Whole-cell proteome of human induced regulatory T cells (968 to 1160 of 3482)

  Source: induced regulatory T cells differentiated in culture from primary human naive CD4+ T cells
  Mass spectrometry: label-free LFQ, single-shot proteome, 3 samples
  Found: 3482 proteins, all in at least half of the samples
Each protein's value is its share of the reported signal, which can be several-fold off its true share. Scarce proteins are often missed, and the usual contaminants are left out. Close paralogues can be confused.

SKP1 (S-phase kinase-associated protein 1): 0.014%; SDHB (Succinate dehydrogenase [ubiquinone] iron-sulfur subunit, mitochondrial): 0.014%; EIF3M (Eukaryotic translation initiation factor 3 subunit M): 0.014%; CYB5B (Cytochrome b5 type B): 0.014%; BLVRA (Biliverdin reductase A): 0.014%; ATP2A2 (Sarcoplasmic/endoplasmic reticulum calcium ATPase 2): 0.014%; TXNRD1 (Thioredoxin reductase 1, cytoplasmic): 0.014%; PHPT1 (14 kDa phosphohistidine phosphatase): 0.014%; PRMT1 (Protein arginine N-methyltransferase 1): 0.014%; EIF4G2 (Eukaryotic translation initiation factor 4 gamma 2): 0.014%; NARS1 (Asparagine--tRNA ligase, cytoplasmic): 0.014%; DNMT1 (DNA (cytosine-5)-methyltransferase 1): 0.014%; CNOT1 (CCR4-NOT transcription complex subunit 1): 0.014%; FLOT1 (Flotillin-1): 0.014%; SACM1L (Phosphatidylinositol-3-phosphatase SAC1): 0.014%; ACTR1B (Beta-centractin): 0.014%; ARPC5L (Actin-related protein 2/3 complex subunit 5-like protein): 0.014%; UBE2M (NEDD8-conjugating enzyme Ubc12): 0.014%; CTPS1 (CTP synthase 1): 0.014%; CDK11B (Cyclin-dependent kinase 11B): 0.014%; DPP4 (Dipeptidyl peptidase 4): 0.014%; RAB5C (Ras-related protein Rab-5C): 0.013%; CSNK2A1/CSNK2A3 (Casein kinase II subunit alpha): 0.013%; EPB41 (Protein 4.1): 0.013%; VPS29 (Vacuolar protein sorting-associated protein 29): 0.013%; TTLL12 (Tubulin--tyrosine ligase-like protein 12): 0.013%; DRAP1 (Dr1-associated corepressor): 0.013%; IKZF3 (Zinc finger protein Aiolos): 0.013%; EHD4 (EH domain-containing protein 4): 0.013%; TBL1XR1 (F-box-like/WD repeat-containing protein TBL1XR1): 0.013%.
SP100 (Nuclear autoantigen Sp-100): 0.013%; RAP1GDS1 (Rap1 GTPase-GDP dissociation stimulator 1): 0.013%; MGMT (Methylated-DNA--protein-cysteine methyltransferase): 0.013%; DPYSL2 (Dihydropyrimidinase-related protein 2): 0.013%; ACTL6A (Actin-like protein 6A): 0.013%; JPT1 (Jupiter microtubule associated homolog 1): 0.013%; STING1 (Stimulator of interferon genes protein): 0.013%; UBAP2L (Ubiquitin-associated protein 2-like): 0.013%; CHMP4A (Charged multivesicular body protein 4a): 0.013%; SYNE1 (Nesprin-1): 0.013%; CLIP1 (CAP-Gly domain-containing linker protein 1): 0.013%; SNW1 (SNW domain-containing protein 1): 0.013%; TFAM (Transcription factor A, mitochondrial): 0.013%; SLC25A1 (Tricarboxylate transport protein, mitochondrial): 0.013%; ARF6 (ADP-ribosylation factor 6): 0.013%; RAD50 (DNA repair protein RAD50): 0.013%; EDC4 (Enhancer of mRNA-decapping protein 4): 0.013%; PYCARD (Apoptosis-associated speck-like protein containing a CARD): 0.013%; USP9X (Ubiquitin carboxyl-terminal hydrolase 9X): 0.013%; TMX1 (Thioredoxin-related transmembrane protein 1): 0.013%; EML2 (Echinoderm microtubule-associated protein-like 2): 0.013%; IPO7 (Importin-7): 0.013%; COQ6 (Ubiquinone biosynthesis monooxygenase COQ6, mitochondrial): 0.013%; PSMD9 (26S proteasome non-ATPase regulatory subunit 9): 0.013%; LNPEP (Leucyl-cystinyl aminopeptidase): 0.013%; PABPN1/BCL2L2 (Polyadenylate-binding protein 2): 0.013%; GLRX3 (Glutaredoxin-3): 0.013%; DDX18 (ATP-dependent RNA helicase DDX18): 0.013%; SNRNP40 (U5 small nuclear ribonucleoprotein 40 kDa protein): 0.013%; COPE (Coatomer subunit epsilon): 0.013%.
BRIX1 (Ribosome biogenesis protein BRX1 homolog): 0.013%; MANF (Mesencephalic astrocyte-derived neurotrophic factor): 0.013%; PFAS (Phosphoribosylformylglycinamidine synthase): 0.013%; AHSA1 (Activator of 90 kDa heat shock protein ATPase homolog 1): 0.013%; TRBC2/TRBC1 (T cell receptor beta constant 2): 0.013%; DNM1L (Dynamin-1-like protein): 0.013%; ADSL (Adenylosuccinate lyase): 0.013%; ACAT2 (Acetyl-CoA acetyltransferase, cytosolic): 0.013%; SRSF10 (Serine/arginine-rich splicing factor 10): 0.013%; ALOX5AP (Arachidonate 5-lipoxygenase-activating protein): 0.013%; NEDD8 (Ubiquitin-like protein NEDD8): 0.013%; PRPSAP2 (Phosphoribosyl pyrophosphate synthase-associated protein 2): 0.013%; NCKAP1L (Nck-associated protein 1-like): 0.013%; C1QBP (Complement component 1 Q subcomponent-binding protein, mitochondrial): 0.013%; PCK2 (Phosphoenolpyruvate carboxykinase [GTP], mitochondrial): 0.013%; EIF3K (Eukaryotic translation initiation factor 3 subunit K): 0.013%; HMGN4 (High mobility group nucleosome-binding domain-containing protein 4): 0.013%; SASH3 (SAM and SH3 domain-containing protein 3): 0.013%; SART3 (Spliceosome associated factor 3, U4/U6 recycling protein): 0.013%; PUF60 (Poly(U)-binding-splicing factor PUF60): 0.013%; BOLA2 (BolA-like protein 2): 0.013%; RCC1 (Regulator of chromosome condensation): 0.012%; RPRD1B (Regulation of nuclear pre-mRNA domain-containing protein 1B): 0.012%; ITGA4 (Integrin alpha-4): 0.012%; EIF3G (Eukaryotic translation initiation factor 3 subunit G): 0.012%; PPP1CB (Serine/threonine-protein phosphatase PP1-beta catalytic subunit): 0.012%; ACP1 (Low molecular weight phosphotyrosine protein phosphatase): 0.012%; NDUFB10 (NADH dehydrogenase [ubiquinone] 1 beta subcomplex subunit 10): 0.012%; ROCK1 (Rho-associated protein kinase 1): 0.012%; CD2 (T-cell surface antigen CD2): 0.012%.
XPO7 (Exportin-7): 0.012%; ARHGAP1 (Rho GTPase-activating protein 1): 0.012%; ARHGAP4 (Rho GTPase-activating protein 4): 0.012%; SLC25A20 (Mitochondrial carnitine/acylcarnitine carrier protein): 0.012%; VRK1 (Serine/threonine-protein kinase VRK1): 0.012%; PTPRCAP (Protein tyrosine phosphatase receptor type C-associated protein): 0.012%; REEP5 (Receptor expression-enhancing protein 5): 0.012%; ELOC (Elongin-C): 0.012%; ATAD3A (ATPase family AAA domain-containing protein 3A): 0.012%; ITGAL (Integrin alpha-L): 0.012%; NUCB1 (Nucleobindin-1): 0.012%; CBR3 (Carbonyl reductase [NADPH] 3): 0.012%; RTN4 (Reticulon-4): 0.012%; PFDN6 (Prefoldin subunit 6): 0.012%; TMEM109 (Voltage-gated monoatomic cation channel TMEM109): 0.012%; BAZ1B (Tyrosine-protein kinase BAZ1B): 0.012%; GNPDA1 (Glucosamine-6-phosphate deaminase 1): 0.012%; MEX3D (RNA-binding protein MEX3D): 0.012%; NMT1 (Glycylpeptide N-tetradecanoyltransferase 1): 0.012%; EIF5 (Eukaryotic translation initiation factor 5): 0.012%; UPP1 (Uridine phosphorylase 1): 0.012%; GPX1 (Glutathione peroxidase 1): 0.012%; SEC31A (Protein transport protein Sec31A): 0.012%; DNAJC9 (DnaJ homolog subfamily C member 9): 0.012%; DCK (Deoxycytidine kinase): 0.012%; RAB14 (Ras-related protein Rab-14): 0.012%; TOMM70 (Mitochondrial import receptor subunit TOM70): 0.012%; ETF1 (Eukaryotic peptide chain release factor subunit 1): 0.012%; BAX (Apoptosis regulator BAX): 0.012%; TIMM9 (Mitochondrial import inner membrane translocase subunit Tim9): 0.012%.
CUL3 (Cullin-3): 0.012%; RUFY1 (RUN and FYVE domain-containing protein 1): 0.012%; TXNL1 (Thioredoxin-like protein 1): 0.012%; SUMO1 (Small ubiquitin-related modifier 1): 0.012%; PSMD4 (26S proteasome non-ATPase regulatory subunit 4): 0.012%; DTX3L (E3 ubiquitin-protein ligase DTX3L): 0.012%; SERPINB6 (Serpin B6): 0.011%; CDC5L (Cell division cycle 5-like protein): 0.011%; FLOT2 (Flotillin-2): 0.011%; BIN1 (Myc box-dependent-interacting protein 1): 0.011%; SURF4 (Surfeit locus protein 4): 0.011%; SRP68 (Signal recognition particle subunit SRP68): 0.011%; CHTOP (Chromatin target of PRMT1 protein): 0.011%; PPIE (Peptidyl-prolyl cis-trans isomerase E): 0.011%; OPTN (Optineurin): 0.011%; RBM4 (RNA-binding protein 4): 0.011%; NDUFA4 (Cytochrome c oxidase subunit NDUFA4): 0.011%; SEC13 (Protein SEC13 homolog): 0.011%; POLR2A (DNA-directed RNA polymerase II subunit RPB1): 0.011%; CLINT1 (Clathrin interactor 1): 0.011%; CZIB (CXXC motif containing zinc binding protein): 0.011%; OXCT1 (Succinyl-CoA:3-ketoacid coenzyme A transferase 1, mitochondrial): 0.011%; MYBBP1A (Myb-binding protein 1A): 0.011%; DYNC1I2 (Cytoplasmic dynein 1 intermediate chain 2): 0.011%; PFDN2 (Prefoldin subunit 2): 0.011%; IMPA1 (Inositol monophosphatase 1): 0.011%; EIF1/EIF1B (Eukaryotic translation initiation factor 1): 0.011%; SPCS2 (Signal peptidase complex subunit 2): 0.011%; TMED9 (Transmembrane emp24 domain-containing protein 9): 0.011%; LRBA (Lipopolysaccharide-responsive and beige-like anchor protein): 0.011%.
SELENOH (Selenoprotein H): 0.011%; TIAL1 (Nucleolysin TIAR): 0.011%; CHCHD2/CHCHD2P9 (Coiled-coil-helix-coiled-coil-helix domain-containing protein 2): 0.011%; RBM8A (RNA-binding protein 8A): 0.011%; FYB1 (FYN-binding protein 1): 0.011%; LIMD2 (LIM domain-containing protein 2): 0.011%; AK3 (GTP:AMP phosphotransferase AK3, mitochondrial): 0.011%; NEK9 (Serine/threonine-protein kinase Nek9): 0.011%; PLPBP (Pyridoxal phosphate homeostasis protein): 0.011%; DDX47 (Probable ATP-dependent RNA helicase DDX47): 0.011%; BIN2 (Bridging integrator 2): 0.011%; OXSR1 (Serine/threonine-protein kinase OSR1): 0.011%; MTPN (Myotrophin): 0.011%; CD3D (T-cell surface glycoprotein CD3 delta chain): 0.011%; UBE2L6 (Ubiquitin/ISG15-conjugating enzyme E2 L6): 0.011%; WIPF1 (WAS/WASL-interacting protein family member 1): 0.011%; GALM (Galactose mutarotase): 0.011%; GPX4 (Phospholipid hydroperoxide glutathione peroxidase GPX4): 0.011%; STOML2 (Stomatin-like protein 2, mitochondrial): 0.011%; GFPT1 (Glutamine--fructose-6-phosphate aminotransferase [isomerizing] 1): 0.011%; PARP14 (Protein mono-ADP-ribosyltransferase PARP14): 0.011%; SNRPC (U1 small nuclear ribonucleoprotein C): 0.011%; DLAT (Dihydrolipoyllysine-residue acetyltransferase component of pyruvate dehydrogenase complex, mitochondrial): 0.011%; DPP7 (Dipeptidyl peptidase 2): 0.011%; GSTM2 (Glutathione S-transferase Mu 2): 0.011%; RAD21 (Double-strand-break repair protein rad21 homolog): 0.011%; RBM25 (RNA-binding protein 25): 0.011%; EEA1 (Early endosome antigen 1): 0.01%; PLIN3 (Perilipin-3): 0.01%; LSM2 (U6 snRNA-associated Sm-like protein LSm2): 0.01%.
PRRC2C (Protein PRRC2C): 0.01%; NIT2 (Omega-amidase NIT2): 0.01%; VAMP8 (Vesicle-associated membrane protein 8): 0.01%; WBP11 (WW domain-binding protein 11): 0.01%; NCAPD2 (Condensin complex subunit 1): 0.01%; COX6C (Cytochrome c oxidase subunit 6C): 0.01%, found in 2 of 3; RANBP3 (Ran-binding protein 3): 0.01%; SRSF9 (Serine/arginine-rich splicing factor 9): 0.01%; G3BP2 (Ras GTPase-activating protein-binding protein 2): 0.01%; TRAP1 (Heat shock protein 75 kDa, mitochondrial): 0.01%; SPN (Leukosialin): 0.01%; OAS3 (2'-5'-oligoadenylate synthase 3): 0.01%; DOCK11 (Dedicator of cytokinesis protein 11): 0.01%.